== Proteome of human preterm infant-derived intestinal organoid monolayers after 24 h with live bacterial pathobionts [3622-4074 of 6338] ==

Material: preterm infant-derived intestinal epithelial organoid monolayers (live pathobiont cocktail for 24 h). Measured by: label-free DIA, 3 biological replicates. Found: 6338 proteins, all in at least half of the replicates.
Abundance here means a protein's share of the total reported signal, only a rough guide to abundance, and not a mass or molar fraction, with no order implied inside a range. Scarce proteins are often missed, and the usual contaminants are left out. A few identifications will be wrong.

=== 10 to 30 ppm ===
ABCD1
ABHD6
ABLIM1
ABO
ACAD8
ADGRE5
AGO1
AKR1B1
AKT1
ALG3
ANKZF1
APAF1
APP
ARID1A
ARL2
ARMH3
ASAP2
ASNS
ATE1
ATG12
ATG9A
ATP6V0A2
BABAM1
BACC1
BAG3
BCAM
BCL2L1
BLOC1S3
BMP2K
BRCC3
BSPRY
BTD
BTN2A1
C2orf72
CAMSAP3
CAPN7
CCDC127
CCDC186
CCDC88C
CDC42BPA
CDC42BPG
CFAP20
CHERP
CHMP3
CHMP4A
CHMP6
CHN2
CLN5
CLN6
CLPX
CLUH
CMTM4
CNOT6L/CNOT6
COMMD2
COMMD3
COQ3
COQ8A
CRELD1
CRNKL1
CRYM
CRYZL1
CSNK1G2/CSNK1G1/CSNK1G3
CSTF1
CTTNBP2NL
CXCL16
CYP1A1
CYP3A4
CYP3A5
DAPK3
DDX21
DDX60
DENND2D
DHTKD1
DHX32
DNA2
DNAJC1
DNASE2
DOCK1
DQX1
ECHDC3
EEFSEC
EIF2B3
ELP1
ENDOG
EPB41L4B
ERI3
EXOSC6
F10
FADS1
FAM234A
FAM98A
FBXL20
FBXO7
FCHSD1
FHIP2A
FHIT
FOXK1
FRMD8
FUNDC2
GALNT5
GBA3
GDPD1
GGT7
GLB1L2
GLMN
GLT8D1
GLTP
GLYCTK
GMIP
GOLIM4
GRIA2
GSTM2
GULP1
HAAO
HDGFL2
HMBS
HNRNPLL
HSPA14
IKBKG
IL32
IRF6
IRGQ
ITCH
ITFG1
IYD
KCMF1
KIF16B
LAS1L
LIG3
LMTK2
LONP2
LRATD2
LRSAM1
MAN1B1
MAPK14
MARS2
MCEE
MET
MIA3
MICAL3
MMAA
MMGT1
MPZL1
MRPL14
MRPL30
MRPL35
MRPL48
MRPS11
MRPS26
MRTO4
MSL1
MT-CO3
MTHFS
MTIF3
MTMR1
MTNAP1
MYBBP1A
MYORG
NDUFA1
NDUFA3
NDUFAF4
NDUFB1
NELFE
NGEF
NIBAN3
NMI
NOXO1
NPEPL1
NUDT14
NUDT2
NUP37
OCRL
OGT
OSBPL10
PACSIN3
PARP14
PATJ
PAWR
PDPR
PEX1
PI4K2A
PI4KA
PIK3CB
PKP4
PLA2G12B
POP7
PPCDC
PPFIA1
PPIL4
PPP1R16A
PPP1R21
PPP1R8
PPP2R5C
PPP4R3A
PRAF2
PRKAB2
PRKD1/PRKD2
PRRC2C
PTPRA
PVR
PYCR3
Q8N1Y9 Putative uncharacterized protein FLJ37218
QRSL1
RAB30
RABGEF1
RAD50
RBM17
RBPMS
REG4
RNF126
RP1
RPL3L
RPP25L
RPRD1A/RPRD1B
RREB1
SCFD2
SELENOH
SERINC1
SFXN4
SGSH
SH3YL1
SHOC2
SIRT3
SLAIN2
SLC25A46
SLC27A1
SLC35D1
SLC39A14
SLC44A2
SMARCD2
SMPD4
SOWAHC
SPAG7
ST6GALNAC1
STAT5B
STK4
STRADB
STRN3
STX16
STX18
STX3
SUOX
SUPT5H
SYMPK
TACC2
TBC1D4
TBCD
TEX10
THYN1
TIMM17B
TIMM21
TLE3
TMCC1
TMEM164
TMEM59
TMEM63B
TMLHE
TMPPE
TMPRSS4
TOR1A
TPPP
TRAPPC13
TRAPPC5
TRAPPC9
TRIM65
TRIP12
TRIP13
TRIP6
TRIQK
TRMT11
TRPT1
TSR1
TXNRD2
UBAC2
UBAP1
UBE2A
UBE2F
UBE2R2
UGCG
UPF2
USP4
USP8
UXT
VMA22
VPS13A
VPS45
VRK3
VTI1A
WASH3P/WASH2P
WASHC2A/WASHC2C
WDR48
WDR82
WFS1
WIPF3
WLS
YTHDC2
YTHDF1
ZBTB7A
ZBTB7B
ZCCHC8
ZDHHC5
ZFYVE19
ZNF217

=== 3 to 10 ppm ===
AAAS
AAGAB
ABAT
ABCC2
AGAP1
AKAP1
ANKRD26
ANKS1A
APC
ASCC2
BAG1
BAG5
BCL7C
BLVRA
BRD4
BTNL3
C1GALT1C1
CAMKK2
CASP8
CCDC134
CCDC18
CCDC9
CDK13/CDK12
CEP170B
CHMP7
CHPF
CHST5
CRB3
CTDNEP1
CUTC
CUX1
DCPS
DERPC
DGKE
DHX29
DHX36
DIDO1
EFNA1
EIF1B/EIF1
ELP2
EPHX4
EXOSC1
FAM83E
FBXO30
FPGT
FXN
GABARAPL2
GATA6
GCLM
GGACT
GOLGA7
GRAMD2B
GTF2F2
HDAC2
HDAC3
HEXIM1
HINT3
HOOK2
ISCA2
ISG15
KCTD21
KDM3B
KDM5C
KIAA1191
KIF7
LCMT1
LMBRD1
LRP10
LRRC19
LSG1
LZTFL1
MALT1
MBD2
MCCC1
ME3
MFAP1
MIEF1
MKLN1
MPZL2
MRPL28
MYEF2
MYZAP
NELFA
NEMF
NFKBIE
NFS1
NME7
NMNAT1
NOSTRIN
NT5DC3
NTPCR
NUDT16L1
NUDT8
NUP35
PCSK5
PDPK1
PEX16
PEX26
PHKA1
PIK3C2B
PLBD1
PLEKHF2
PPP1R1B
PRAG1
PROM1
PRPF38A
PRPF39
PSMG1
PTP4A2
RAB20
RPP40
RSPO1
RTF1
SCAF4
SCLY
SH3D21
SHTN1
SLC20A1
SRP19
STAM
STAT2
STK11
STXBP1
SUPT6H
TAMM41
TBC1D2
TBC1D24
TBXAS1
TESC
THOC1
TMEM165
TMEM259
TMEM62
TMX3
TOR2A
TPM2
TRAPPC11
TRMT1L
TSC22D4
TTC9C
UAP1L1
UBAC1
UBAP2
UBE2G1
UBE2J1
UTRN
VWA1
YTHDF2
ZNF622
ZRANB2